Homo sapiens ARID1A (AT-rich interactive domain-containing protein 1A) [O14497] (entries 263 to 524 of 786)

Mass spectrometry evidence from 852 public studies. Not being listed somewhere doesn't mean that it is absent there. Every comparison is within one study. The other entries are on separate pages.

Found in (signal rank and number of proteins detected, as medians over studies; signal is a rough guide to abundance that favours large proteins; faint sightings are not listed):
HEK293 cells: #2200 of 6800 (37 studies, middle half 1700 to 2600)
A431 cells: #2300 of 8000 (2 studies, 1800 to 2900)
SET-2 cells: #2000 of 5900 (1 study)
Panc 10.05 cells: #1900 of 5500 (1 study)
LS1034 cells: #2300 of 7900 (1 study)
iPSC-derived myoblasts: #2000 of 5700 (1 study)
iPSC-derived neurons: #2200 of 6800 (6 studies, 600 to 3800)
AML cells: #2000 of 5800 (4 studies, 870 to 3800)
ML-2 cells: #2000 of 5800 (1 study)
CD8+ CAR-T cells: #2100 of 6400 (1 study)
DAOY cells: #2200 of 7000 (1 study)
SK-BR-3 cells: #2000 of 5700 (2 studies, 1900 to 2100)
fibroblasts: #2200 of 6800 (5 studies, 1100 to 3200)
T24 cells: #2000 of 5700 (3 studies, 1600 to 2700)
patient-derived glioblastoma cells: #1700 of 4100 (1 study)
A549 cells (Homo sapiens with Severe acute respiratory syndrome coronavirus 2): #2100 of 6000 (2 studies, 2000 to 2200)
MCF-7 cells: #2200 of 6400 (21 studies, middle half 1600 to 2900)
cortical organoids: #1900 of 4900 (4 studies, 620 to 2100)
mobilized peripheral blood CD34+ cells: #2500 of 8300 (1 study)
MelJuSo cells: #1900 of 5000 (2 studies, 1600 to 2300)
pluripotent stem cells: #2100 of 5600 (1 study)
astrocytes: #2000 of 5600 (1 study)
fibroblasts (Homo sapiens with human cytomegalovirus): #2200 of 6600 (1 study)
BLM cells: #2400 of 7700 (1 study)
T cells: #1700 of 3900 (6 studies, 1200 to 2700)
MDA-MB-468 cells: #2200 of 6200 (4 studies, 1500 to 2700)
dentate gyrus: #1900 of 4900 (1 study)
C-28/I2 cells: #1700 of 3800 (1 study)
ChiPS4 cells: #1700 of 3900 (1 study)
cardiac organoids: #2000 of 5200 (2 studies, 1800 to 2300)
brain organoids (Homo sapiens with Oropouche virus): #2000 of 5200 (1 study)
lung: #2300 of 6700 (4 studies, 2200 to 4600)
OCI-AML2 cells: #2100 of 5200 (2 studies, 1400 to 2700)
HaCaT cells: #2400 of 7100 (4 studies, 1700 to 3100)
glioma stem cells: #2400 of 7000 (3 studies, 1600 to 2500)
colon organoids: #2100 of 5400 (2 studies, 1800 to 2400)
HMy2.C1R cells: #2500 of 7700 (1 study)
SK-N-SH cells: #1700 of 3300 (1 study)
NLF cells: #1700 of 3600 (1 study)
SNU-C5 cells (Homo sapiens with Escherichia coli): #2800 of 9100 (1 study)
PC-3 cells: #2300 of 6400 (9 studies, middle half 2200 to 2800)
iPSC-derived cardiomyocyte differentiation culture: #1900 of 4400 (1 study)
ARPE-19 cells: #2400 of 6600 (2 studies, 1400 to 3400)
SW1463 cells: #2700 of 8600 (1 study)
conventional CD4+ T cells: #1600 of 3000 (1 study)
leukemic stem/progenitor cells: #2600 of 7800 (1 study)
A549 cells (Homo sapiens with Influenza A virus): #2500 of 7100 (4 studies, 1100 to 3300)
H460 cells: #2400 of 6500 (1 study)
A549 cells: #2500 of 7100 (20 studies, middle half 2000 to 3400)
1411H cells: #1300 of 2100 (1 study)
Caco-2 cells (Homo sapiens with Severe acute respiratory syndrome coronavirus 2): #2100 of 5100 (4 studies, 1700 to 2700)
MDA-MB-231 cells: #2100 of 4900 (29 studies, middle half 1600 to 2500)
lung tumor: #2400 of 6600 (3 studies, 1500 to 3700)
BeWo b30 cells: #1900 of 4000 (1 study)
Capan-2 cells: #2100 of 4900 (1 study)
Ramos cells: #2200 of 5500 (4 studies, 1500 to 2300)
MDA-MB-231-LM2 cells: #2200 of 5600 (1 study)
low-density neutrophils: #1700 of 3200 (1 study)
regulatory T cells: #1700 of 3100 (1 study)
143B cells: #2000 of 4500 (1 study)
OCI-AML3 cells: #2000 of 4300 (3 studies, 1400 to 2100)
COR-L24 cells: #2800 of 8500 (1 study)
prostate cancer organoids: #2600 of 7100 (1 study)
HFFF-TERT fibroblasts (Homo sapiens with human cytomegalovirus): #2300 of 5800 (1 study)
chronic lymphocytic leukemia cells: #1900 of 3800 (3 studies, 1700 to 2100)
SK-N-SH cells (Homo sapiens with Japanese encephalitis virus): #1700 of 3200 (1 study)
A549-ACE2 cells (Homo sapiens with Severe acute respiratory syndrome coronavirus 2): #2300 of 5700 (3 studies, 1700 to 3100)
A549 cells (Homo sapiens with Human adenovirus C serotype 5): #2300 of 5600 (1 study)
trophoblast stem cells: #2200 of 5200 (2 studies, 1800 to 2700)
A549-ACE2 cells: #2300 of 5700 (3 studies, 1700 to 3300)
iPSC-derived astrocytes (Homo sapiens with JC polyomavirus): #2700 of 7600 (1 study)
OVCAR-8 cells: #2500 of 6300 (2 studies, 1800 to 3100)
OVCAR-3 cells: #2900 of 8700 (2 studies, 2500 to 3300)
SNU-C5 cells: #2800 of 8000 (1 study)
LNCaP cells: #2500 of 6300 (5 studies, 2200 to 3500)
tumor pericytes: #2300 of 5600 (1 study)
SK-MEL-147 cells: #2800 of 8000 (1 study)
SK-N-SH cells (Homo sapiens with West Nile virus): #1800 of 3200 (1 study)
mature monocyte-derived dendritic cells (Homo sapiens with human herpesvirus 2): #1900 of 3800 (1 study)
kidney organoids: #2000 of 3800 (2 studies, 1400 to 2500)
CD8+ T cells: #1600 of 2600 (1 study)
NCH82 cells: #1600 of 2600 (1 study)
skin tumor: #2500 of 6500 (1 study)
SK-N-BE(2)-C cells: #2200 of 4700 (1 study)
U-87 MG cells: #2800 of 7900 (2 studies, 2100 to 3600)
osteoblasts: #2700 of 7100 (1 study)
NCI-H1650 cells: #1900 of 3300 (1 study)
midbrain organoids: #2100 of 4400 (2 studies, 1000 to 3200)
HepG2 cells: #2700 of 7000 (16 studies, middle half 2000 to 3500)
HEK293 Flp-In cells: #3000 of 8400 (1 study)
SK-N-SH cells (Homo sapiens with Severe acute respiratory syndrome coronavirus 2): #2200 of 4600 (1 study)
ovarian tumor: #2800 of 7300 (3 studies, 1900 to 3500)
dermal microvascular endothelial cells: #2600 of 6700 (2 studies, 2100 to 3200)
WPMY-1 cells: #1800 of 3100 (1 study)
HD-MB03 cells: #2100 of 4300 (2 studies, 1900 to 2400)
EBC-1 cells: #2300 of 5000 (2 studies, 2000 to 2600)
SeAx cells: #1900 of 3500 (1 study)
cancer-associated fibroblasts: #2700 of 6700 (2 studies, 2000 to 3400)
PEO1 cells: #2600 of 6300 (1 study)
Flp-In 293 cells: #2900 of 7700 (1 study)
ovarian carcinoma: #2200 of 4400 (1 study)
SCaBER cells: #2400 of 5400 (1 study)
pericytes (Homo sapiens with Severe acute respiratory syndrome coronavirus 2): #2700 of 6500 (1 study)
22Rv1 cells: #2400 of 5100 (5 studies, 1600 to 5100)
WM-266-4 cells: #1600 of 2500 (1 study)
BT-474 cells: #2500 of 5800 (4 studies, 1500 to 3100)
LUHMES cells: #2300 of 4700 (2 studies, 1700 to 2900)
breast tumor: #2300 of 4700 (4 studies, 2200 to 2700)
HT-29 cells: #2800 of 7100 (6 studies, 1000 to 3800)
EA.hy926 cells: #3000 of 7900 (2 studies, 2400 to 3600)
U251 cells: #2800 of 6600 (2 studies, 2500 to 3000)
QBI-293 cells: #2800 of 7000 (1 study)
HEK293T cells (Homo sapiens with Severe acute respiratory syndrome coronavirus 2): #2400 of 5200 (1 study)
low-grade serous ovarian carcinoma cell lines: #2500 of 5500 (1 study)
SW1990 cells: #2800 of 7000 (1 study)
A1847 cells: #2300 of 4400 (1 study)
Expi293F cells: #2000 of 3400 (1 study)
oral squamous cell carcinoma: #2300 of 4600 (1 study)
MCF10A cells: #2900 of 7200 (5 studies, 2000 to 3500)
pericytes (Homo sapiens with Human immunodeficiency virus 1 with Severe acute respiratory syndrome coronavirus 2): #2800 of 6500 (1 study)
granulosa cells: #2500 of 5200 (2 studies, 1600 to 3300)
frontal lobe: #1900 of 3000 (1 study)
HUVEC: #3000 of 7500 (4 studies, 2500 to 3600)
A375R cells: #2600 of 5600 (1 study)
MRC-5 cells (Homo sapiens with Simian adenovirus Y25 with Severe acute respiratory syndrome coronavirus 2): #2700 of 5900 (1 study)
iPSC-derived astrocytes: #2900 of 6800 (4 studies, 2100 to 3500)
KM12SM cells: #2800 of 6700 (1 study)
Panc-1 cells: #2800 of 6600 (5 studies, 1000 to 3900)
HPNE cells: #2400 of 4900 (1 study)
RPTEC/TERT1 cells: #2200 of 4000 (1 study)
bladder cancer cell lines: #2400 of 4900 (1 study)
pancreas: #2800 of 6200 (3 studies, 2700 to 3600)
MFM223 and MDA-MB-231 cells: #2900 of 6900 (1 study)
BE(2)-C cells: #2600 of 5400 (2 studies, 2100 to 3100)
SU-DIPGXIII cells: #1800 of 2600 (1 study)
trophectoderm stem cells: #1900 of 3000 (1 study)
SK-MEL-239 cells: #2400 of 4700 (1 study)
HFF-1 cells (Homo sapiens with Human betaherpesvirus 5): #2500 of 5100 (1 study)
92-1 cells: #1900 of 2900 (1 study)
blood neutrophils: #2500 of 5000 (1 study)
H4 cells: #2600 of 5100 (1 study)
Caco-2 cells: #2600 of 5200 (5 studies, 1800 to 3800)
colorectal adenoma: #2600 of 5200 (2 studies, 1600 to 3600)
EGI-1 cells: #2700 of 5800 (1 study)
SK-OV-3 cells: #2300 of 3900 (1 study)
kidney tubulointerstitium: #3000 of 6800 (1 study)
pericytes: #2900 of 6500 (1 study)
HFF-1 cells: #3100 of 7200 (2 studies, 2300 to 3900)
differentiated neural progenitor cells: #2800 of 5900 (1 study)
pancreatic tumor: #3300 of 8200 (2 studies, 2100 to 4500)
bronchial epithelial cells: #2700 of 5500 (1 study)
endometrium: #2300 of 4000 (1 study)
patient-derived tumoroids: #3000 of 6600 (1 study)
NCI-H1975 cells: #3300 of 7900 (1 study)
dermal fibroblasts: #2800 of 5800 (3 studies, 930 to 5500)
ileum: #2200 of 3500 (1 study)
AC16 cells: #3000 of 6500 (2 studies, 2900 to 3100)
bronchial epithelial cells (Homo sapiens with Severe acute respiratory syndrome-related coronavirus): #2700 of 5400 (1 study)
LPS141 cells: #3000 of 6600 (1 study)
KM12 cells: #3100 of 6700 (1 study)
MRC-5 cells: #2900 of 5900 (1 study)
T-REx-293 cells: #3100 of 7100 (2 studies, 2300 to 3900)
tonsil: #2600 of 5000 (1 study)
CD4+ CAR-T cells: #2700 of 5100 (1 study)
synovial membrane: #3100 of 7000 (1 study)
skin-derived mast cells: #2400 of 4100 (1 study)
bronchial epithelial cells (Homo sapiens with Severe acute respiratory syndrome coronavirus 2): #2700 of 5400 (1 study)
AMO-1 cells: #2700 of 5300 (1 study)
monocyte-derived mature dendritic cells (Homo sapiens with Human alphaherpesvirus 2): #2300 of 3900 (1 study)
umbilical vein endothelial cells: #3000 of 6200 (2 studies, 2700 to 3200)
MO3.13 cells: #2100 of 3200 (1 study)
melanoma: #3300 of 7400 (2 studies, 3000 to 3500)
colon mucosa: #2500 of 4200 (1 study)
MEG-01 cells: #3300 of 7300 (2 studies, 3000 to 3500)
SW480 cells: #3200 of 6900 (7 studies, 1400 to 4400)
RCC4 cells: #3100 of 6300 (1 study)
liver sinusoidal endothelial cells: #3200 of 6800 (1 study)
urothelial tumor cells: #2300 of 3700 (1 study)
iPSC-derived dopaminergic neurons: #3600 of 8800 (1 study)
LX-2 cells: #3300 of 7300 (2 studies, 3000 to 3600)
iPSC-derived macrophages: #3300 of 7200 (2 studies, 3200 to 3400)
PSN1 cells: #3700 of 8900 (1 study)
Huh7 xenograft tumor (Homo sapiens with Mus musculus): #2600 of 4400 (1 study)
cancer cell lines: #3200 of 6900 (2 studies, 2100 to 4400)
stem cell-derived islets: #2700 of 4700 (1 study)
retinal pigment epithelium: #3300 of 7100 (1 study)
KM12C cells: #3200 of 6800 (1 study)
colon: #2800 of 4800 (3 studies, 2600 to 3200)
A549 cells (Homo sapiens with Influenza B virus): #2900 of 5300 (1 study)
HK-2 cells: #2700 of 4600 (2 studies, 2400 to 3100)
skin: #2900 of 5200 (1 study)
placenta barrier model: #3400 of 7000 (1 study)
brain endothelial cells: #3700 of 8500 (1 study)
pelvis bone marrow: #3000 of 5500 (1 study)
T47D cells: #2800 of 4800 (1 study)
testis: #3100 of 5700 (1 study)
meibomian gland carcinoma cells: #2500 of 3800 (1 study)
hematopoietic stem cells: #2400 of 3500 (1 study)
H1299 cells: #3500 of 7500 (2 studies, 2700 to 4400)
DU145 cells: #3200 of 6200 (2 studies, 2800 to 3600)
NCI-H292 cells: #3200 of 6000 (1 study)
lymphoma cell lines: #4000 of 9100 (1 study)
HPAF-II cells: #2900 of 4900 (1 study)
aortic endothelial cells: #3900 of 8600 (1 study)
soleus muscle: #3200 of 5800 (1 study)
induced hepatocytes: #3200 of 5900 (1 study)
OE33 cells: #3100 of 5500 (1 study)
transplanted colon organoids: #3500 of 6700 (1 study)
organotypic epidermis: #3500 of 6700 (1 study)
BT40 cells: #2900 of 4600 (1 study)
vertebra: #3200 of 5700 (1 study)
limbal epithelial stem cells: #2700 of 4100 (1 study)
kidney endothelial cells: #3900 of 8500 (1 study)
keratinocytes: #2800 of 4200 (1 study)
monocyte-derived mature dendritic cells (Homo sapiens with Human alphaherpesvirus 1): #2700 of 3900 (1 study)
hepatocytes: #3100 of 5200 (2 studies)
LGG275 astrocytoma cells: #3200 of 5300 (1 study)
lung endothelial cells: #4000 of 8500 (1 study)
A549-ACE2 cells (Homo sapiens with Severe acute respiratory syndrome-related coronavirus): #3300 of 5700 (1 study)
pancreatic islets: #3300 of 5800 (2 studies, 2800 to 3900)
intermediate monocytes: #2800 of 4100 (1 study)
enteroids: #3500 of 6300 (1 study)
colorectal tumor: #4400 of 10000 (1 study)
monocyte-derived macrophages: #3400 of 5800 (3 studies, 1700 to 3700)
proximal tubular epithelial cells: #3500 of 6400 (1 study)
breast: #3600 of 6600 (2 studies, 2400 to 4800)
nasal epithelium ALI culture: #2900 of 4300 (1 study)
germinal vesicle oocytes: #3500 of 6000 (1 study)
pelvis: #3300 of 5400 (1 study)
choroid plexus organoids: #3600 of 6300 (1 study)
exocrine pancreas: #3700 of 6700 (1 study)
brain microvascular endothelial cells: #3300 of 5300 (3 studies, 2800 to 3400)
N/TERT keratinocytes: #3100 of 4700 (1 study)
liver endothelial cells: #4200 of 8400 (1 study)
SK-MEL-2 cells: #3700 of 6600 (1 study)
PNT1A cells: #3400 of 5300 (1 study)
iPSC-derived endothelial cells: #3900 of 6700 (1 study)
intestinal organoid monolayers (Homo sapiens with microbial community): #3800 of 6300 (1 study)
pancreatic stroma: #3500 of 5300 (1 study)
cardiac endothelial cells: #4500 of 8400 (1 study)
liver spheroids: #3800 of 5900 (1 study)
aortic smooth muscle cells: #3600 of 5300 (1 study)
colon goblet cells: #4100 of 6800 (1 study)
blood outgrowth endothelial cells: #4500 of 8300 (1 study)
valve interstitial cells: #4300 of 7600 (1 study)
endothelial colony forming cells: #4600 of 8300 (1 study)
cholangiocytes: #4400 of 7500 (1 study)
vertebra bone marrow: #3700 of 5400 (1 study)
LS174T cells: #3900 of 6000 (1 study)
glioblastoma cells: #4300 of 7200 (3 studies, 1600 to 4500)
kidney cortex: #4000 of 6200 (1 study)
liver metastasis: #4300 of 7000 (1 study)
blastocyst: #3900 of 5800 (1 study)
prostate cancer cells: #5100 of 9600 (1 study)
jejunal enteroids: #4300 of 6700 (1 study)
thoracic aorta: #4300 of 6800 (1 study)
exocrine pancreas parenchyma: #4000 of 5900 (1 study)
prefrontal cortex: #5000 of 8500 (1 study)
NCI-H2030 cells: #4300 of 6200 (1 study)
hepatic stellate cells: #4400 of 6400 (1 study)
MIA PaCa-2 cells: #5200 of 8600 (1 study)
skin organoid epidermis: #4700 of 7100 (1 study)